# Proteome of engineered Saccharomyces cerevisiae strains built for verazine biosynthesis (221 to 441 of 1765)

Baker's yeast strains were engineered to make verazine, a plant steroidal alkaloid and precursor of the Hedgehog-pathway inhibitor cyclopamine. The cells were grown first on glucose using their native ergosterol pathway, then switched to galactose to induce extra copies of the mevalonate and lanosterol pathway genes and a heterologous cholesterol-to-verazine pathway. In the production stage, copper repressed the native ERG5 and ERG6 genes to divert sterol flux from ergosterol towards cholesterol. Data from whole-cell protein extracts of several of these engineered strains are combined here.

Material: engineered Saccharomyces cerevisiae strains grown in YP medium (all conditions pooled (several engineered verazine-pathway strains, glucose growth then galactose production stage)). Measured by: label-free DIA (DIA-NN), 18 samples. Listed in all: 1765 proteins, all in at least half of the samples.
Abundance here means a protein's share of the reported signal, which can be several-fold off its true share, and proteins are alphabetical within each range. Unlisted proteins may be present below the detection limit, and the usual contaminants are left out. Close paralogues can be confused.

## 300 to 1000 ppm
gene,accession,protein_name
AAT2,P23542,"Aspartate aminotransferase, cytoplasmic"
ABF2,Q02486,"ARS-binding factor 2, mitochondrial"
ACB1,P31787,Acyl-CoA-binding protein
ADE1,P27616,Phosphoribosylaminoimidazole-succinocarboxamide synthase
ADE12,P80210,Adenylosuccinate synthetase
ADE13,Q05911,Adenylosuccinate lyase
ADE17,P38009,Bifunctional purine biosynthesis protein ADE17
ADH6,Q04894,NADP-dependent alcohol dehydrogenase 6
ADY2,P25613,Accumulation of dyads protein 2
AGX1,P43567,Alanine--glyoxylate aminotransferase 1
AHA1,Q12449,Hsp90 co-chaperone AHA1
AHP1,P38013,Peroxiredoxin AHP1
AIM9,P40053,"Altered inheritance of mitochondria protein 9, mitochondrial"
ALD2,P47771,Aldehyde dehydrogenase [NAD(P)+] 1
ALD5,P40047,"Aldehyde dehydrogenase 5, mitochondrial"
AMS1,P22855,Alpha-mannosidase
APE1,P14904,Vacuolar aminopeptidase 1
APE2,P32454,"Aminopeptidase 2, mitochondrial"
ARC1,P46672,tRNA-aminoacylation cofactor ARC1
ARP2,P32381,Actin-related protein 2
ASN2,P49090,Asparagine synthetase [glutamine-hydrolyzing] 2
ATP7,P30902,"ATP synthase subunit d, mitochondrial"
BAT2,P47176,"Branched-chain-amino-acid aminotransferase, cytosolic"
BCY1,P07278,cAMP-dependent protein kinase regulatory subunit
BFR1,P38934,Nuclear segregation protein BFR1
CCT8,P47079,T-complex protein 1 subunit theta
CDC37,P06101,Hsp90 co-chaperone Cdc37
CDC60,P26637,"Leucine--tRNA ligase, cytoplasmic"
CIT2,P08679,"Citrate synthase, peroxisomal"
CLU1,Q03690,Clustered mitochondria protein 1
COP1,P53622,Coatomer subunit alpha
COX13,P32799,"Cytochrome c oxidase subunit 13, mitochondrial"
COX5A,P00424,"Cytochrome c oxidase subunit 5A, mitochondrial"
CPA2,P03965,Carbamoyl phosphate synthase arginine-specific large chain
CPR6,P53691,Peptidyl-prolyl cis-trans isomerase CPR6
CRP1,P38845,Cruciform DNA-recognizing protein 1
CTA1,P15202,Peroxisomal catalase A
CUB1,Q08977,Cu(2+) suppressing and bleomycin sensitive protein 1
CYS3,P31373,Cystathionine gamma-lyase
CYS4,P32582,Cystathionine beta-synthase
CYT1,P07143,"Cytochrome c1, heme protein, mitochondrial"
DAK1,P54838,Dihydroxyacetone kinase 1
DCS1,Q06151,m7GpppX diphosphatase
DCS2,Q12123,Inactive diphosphatase DCS2
DED81,P38707,"Asparagine--tRNA ligase, cytoplasmic"
DLD1,P32891,"D-lactate dehydrogenase [cytochrome] 1, mitochondrial"
DNM1,P54861,Dynamin-related protein DNM1
DPM1,P14020,Dolichol-phosphate mannosyltransferase
ECM33,P38248,Cell wall protein ECM33
EFB1,P32471,Elongation factor 1-beta
EGD2,P38879,Nascent polypeptide-associated complex subunit alpha
EIS1,Q05050,Eisosome protein 1
ERG10,P41338,Acetyl-CoA acetyltransferase
ERG9,P29704,Squalene synthase ERG9
ETR1,P38071,"Enoyl-[acyl-carrier-protein] reductase, mitochondrial"
FAA1,P30624,Long-chain-fatty-acid--CoA ligase 1
FAA4,P47912,Long-chain-fatty-acid--CoA ligase 4
FBP1,P09201,"Fructose-1,6-bisphosphatase"
FDH1,Q08911,Formate dehydrogenase 1
FMP52,P40008,"Protein FMP52, mitochondrial"
FPR1,P20081,FK506-binding protein 1
FPR3,P38911,Peptidyl-prolyl cis-trans isomerase
FUM1,P08417,"Fumarate hydratase, mitochondrial"
FUN12,P39730,Eukaryotic translation initiation factor 5B
GAL1,P04385,Galactokinase
GAL7,P08431,Galactose-1-phosphate uridylyltransferase
GCD11,P32481,Eukaryotic translation initiation factor 2 subunit gamma
GCN1,P33892,eIF-2-alpha kinase activator GCN1
GFA1,P14742,Glutamine--fructose-6-phosphate aminotransferase [isomerizing]
GLC3,P32775,"1,4-alpha-glucan-branching enzyme"
GOR1,P53839,Glyoxylate reductase 1
GPH1,P06738,Glycogen phosphorylase
GPP1,P41277,Glycerol-1-phosphate phosphohydrolase 1
GRE3,P38715,NADPH-dependent aldose reductase GRE3
GRX1,P25373,Glutaredoxin-1
GUA1,P38625,GMP synthase [glutamine-hydrolyzing]
GVP36,P40531,Protein GVP36
HEF3,P53978,Elongation factor 3B
HHF1,P02309,Histone H4
HIS4,P00815,Histidine biosynthesis trifunctional protein
HOM2,P13663,Aspartate-semialdehyde dehydrogenase
HOM6,P31116,Homoserine dehydrogenase
HSP30,P25619,30 kDa heat shock protein
HTA1/HTA2,P04911,Histone H2A.1
HTZ1,Q12692,Histone H2A.Z
HXT5,P38695,Probable glucose transporter HXT5
HYR1,P40581,Glutathione peroxidase-like peroxiredoxin HYR1
IDH2,P28241,"Isocitrate dehydrogenase [NAD] subunit 2, mitochondrial"
IDI1,P15496,Isopentenyl-diphosphate delta-isomerase
IDP1,P21954,"Isocitrate dehydrogenase [NADP], mitochondrial"
ILS1,P09436,"Isoleucine--tRNA ligase, cytoplasmic"
ILV1,P00927,"Threonine dehydratase, mitochondrial"
IMD3,P50095,Inosine-5'-monophosphate dehydrogenase 3
INH1,P01097,"F(1)-ATPase inhibitor IF(1), mitochondrial"
INO1,P11986,Inositol-3-phosphate synthase
KAP123,P40069,Importin subunit beta-4
KRS1,P15180,"Lysine--tRNA ligase, cytoplasmic"
LSC2,P53312,"Succinate--CoA ligase [ADP-forming] subunit beta, mitochondrial"
LYS21,Q12122,"Homocitrate synthase, mitochondrial"
MAE1,P36013,"NAD-dependent malic enzyme, mitochondrial"
MAL11,P53048,General alpha-glucoside permease
MAL32/MAL12,P38158,Alpha-glucosidase MAL32
MBF1,O14467,Multiprotein-bridging factor 1
MDH2,P22133,"Malate dehydrogenase, cytoplasmic"
MDJ1,P35191,"DnaJ homolog 1, mitochondrial"
MIC60,P36112,MICOS complex subunit MIC60
MMF1,P40185,"Protein MMF1, mitochondrial"
MPM1,P40364,Mitochondrial peculiar membrane protein 1
MRP8,P35719,Uncharacterized protein MRP8
NAP1,P25293,Nucleosome assembly protein
NDE1,P40215,"External NADH-ubiquinone oxidoreductase 1, mitochondrial"
NIP1,P32497,Eukaryotic translation initiation factor 3 subunit C
NOP1,P15646,rRNA 2'-O-methyltransferase fibrillarin
NOP56,Q12460,Nucleolar protein 56
NOP58,Q12499,Nucleolar protein 58
NSR1,P27476,Nuclear localization sequence-binding protein
OYE2,Q03558,NADPH dehydrogenase 2
PAA1,Q12447,Polyamine N-acetyltransferase 1
PBI2,P0CT04,Protease B inhibitor 2
PCS60,P38137,Oxalate--CoA ligase
PEP4,P07267,Saccharopepsin
PHB1,P40961,Prohibitin-1
PHB2,P50085,Prohibitin-2
PIM1,P36775,"Lon protease homolog, mitochondrial"
PMI40,P29952,Mannose-6-phosphate isomerase
PRB1,P09232,Cerevisin
PRE10,P21242,Probable proteasome subunit alpha type-7
PRE5,P40302,Proteasome subunit alpha type-6
PRE9,P23638,Proteasome subunit alpha type-3
PRT1,P06103,Eukaryotic translation initiation factor 3 subunit B
QCR7,P00128,"Cytochrome b-c1 complex subunit 7, mitochondrial"
RDL1,Q12305,Thiosulfate:glutathione sulfurtransferase
RPG1,P38249,Eukaryotic translation initiation factor 3 subunit A
RPL14A/RPL14B,P36105,Large ribosomal subunit protein eL14A
RPL16A,P26784,Large ribosomal subunit protein uL13A
RPL18A/RPL18B,P0CX49,Large ribosomal subunit protein eL18A
RPL21A,Q02753,Large ribosomal subunit protein eL21A
RPL23A/RPL23B,P0CX41,Large ribosomal subunit protein uL14A
RPL24A,P04449,Large ribosomal subunit protein eL24A
RPL27A/RPL27B,P0C2H6,Large ribosomal subunit protein eL27A
RPL30,P14120,Large ribosomal subunit protein eL30
RPL31A,P0C2H8,Large ribosomal subunit protein eL31A
RPL35A/RPL35B,P0CX84,Large ribosomal subunit protein uL29A
RPL36B,O14455,Large ribosomal subunit protein eL36B
RPL38,P49167,Large ribosomal subunit protein eL38
RPL9B,P51401,Large ribosomal subunit protein uL6B
RPN2,P32565,26S proteasome regulatory subunit RPN2
RPN9,Q04062,26S proteasome regulatory subunit RPN9
RPP2A,P05319,Large ribosomal subunit protein P2A
RPS10B/RPS10A,P46784,Small ribosomal subunit protein eS10B
RPS11A/RPS11B,P0CX47,Small ribosomal subunit protein uS17A
RPS12,P48589,Small ribosomal subunit protein eS12
RPS15,Q01855,Small ribosomal subunit protein uS19
RPS19A/RPS19B,P07280,Small ribosomal subunit protein eS19A
RPS20,P38701,Small ribosomal subunit protein uS10
RPS21B,Q3E754,Small ribosomal subunit protein eS21B
RPS25B/RPS25A,P0C0T4,Small ribosomal subunit protein eS25B
RPS26A/RPS26B,P39938,Small ribosomal subunit protein eS26A
RPS28B/RPS28A,P0C0X0,Small ribosomal subunit protein eS28B
RPS8A/RPS8B,P0CX39,Small ribosomal subunit protein eS8A
RPT1,P33299,26S proteasome regulatory subunit 7 homolog
RPT2,P40327,26S proteasome regulatory subunit 4 homolog
RPT3,P33298,26S proteasome regulatory subunit 6B homolog
RPT5,P33297,26S proteasome regulatory subunit 6A
RPT6,Q01939,26S proteasome regulatory subunit 8 homolog
RTN1,Q04947,Reticulon-like protein 1
RTN2,Q12443,Reticulon-like protein 2
SAC6,P32599,Fimbrin
SAM2,P19358,S-adenosylmethionine synthase 2
SAR1,P20606,Small COPII coat GTPase SAR1
SBA1,P28707,Co-chaperone protein SBA1
SBP1,P10080,Single-stranded nucleic acid-binding protein
SDH2,P21801,"Succinate dehydrogenase [ubiquinone] iron-sulfur subunit, mitochondrial"
SEC24,P40482,Protein transport protein SEC24
SEC31,P38968,Protein transport protein SEC31
SEC4,P07560,Ras-related protein SEC4
SEC53,P07283,Phosphomannomutase
SER1,P33330,Phosphoserine aminotransferase
SER3,P40054,D-3-phosphoglycerate dehydrogenase 1
SFC1,P33303,Succinate/fumarate mitochondrial transporter
SGT2,Q12118,Small glutamine-rich tetratricopeptide repeat-containing protein 2
SHM1,P37292,"Serine hydroxymethyltransferase, mitochondrial"
SPT16,P32558,FACT complex subunit SPT16
STM1,P39015,Suppressor protein STM1
SUB2,Q07478,ATP-dependent RNA helicase SUB2
SUI2,P20459,Eukaryotic translation initiation factor 2 subunit alpha
SUP45,P12385,Eukaryotic peptide chain release factor subunit 1
TDH2,P00358,Glyceraldehyde-3-phosphate dehydrogenase 2
THR4,P16120,Threonine synthase
THS1,P04801,"Threonine--tRNA ligase, cytoplasmic"
TIF3,P34167,Eukaryotic translation initiation factor 4B
TKL2,P33315,Transketolase 2
TMA17,Q12513,Translation machinery-associated protein 17
TMA19,P35691,Translationally-controlled tumor protein homolog
TOM70,P07213,Mitochondrial import receptor subunit TOM70
TPM1,P17536,Tropomyosin-1
TRP5,P00931,Tryptophan synthase
TSL1,P38427,Trehalose synthase complex regulatory subunit TSL1
TUB1,P09733,Tubulin alpha-1 chain
TUB2,P02557,Tubulin beta chain
TUF1,P02992,"Elongation factor Tu, mitochondrial"
TY1B-H/TY1A-DR4/TY1B-DR5/…,O13535,Transposon Ty1-H Gag-Pol polyprotein
UBA1,P22515,Ubiquitin-activating enzyme E1 1
UGA2,P38067,Succinate-semialdehyde dehydrogenase [NADP(+)]
UGP1,P32861,UTP--glucose-1-phosphate uridylyltransferase
VMA4,P22203,V-type proton ATPase subunit E
VPS1,P21576,Vacuolar protein sorting-associated protein 1
YAT1,P80235,Putative mitochondrial carnitine O-acetyltransferase
YAT2,P40017,Carnitine O-acetyltransferase YAT2
YCP4,P25349,Flavoprotein-like protein YCP4
YDR341C,Q05506,"Arginine--tRNA ligase, cytoplasmic"
YGP1,P38616,Protein YGP1
YME2,P32843,Mitochondrial escape protein 2
YMR099C,Q03161,Glucose-6-phosphate 1-epimerase
YMR226C,Q05016,NADP-dependent 3-hydroxy acid dehydrogenase
YMR315W,Q04869,Uncharacterized protein YMR315W
YPL225W,Q08971,Protein PBDC1 homolog
YRA1,Q12159,RNA annealing protein YRA1
ZEO1,Q08245,Protein ZEO1
ZUO1,P32527,Zuotin
ZWF1,P11412,Glucose-6-phosphate 1-dehydrogenase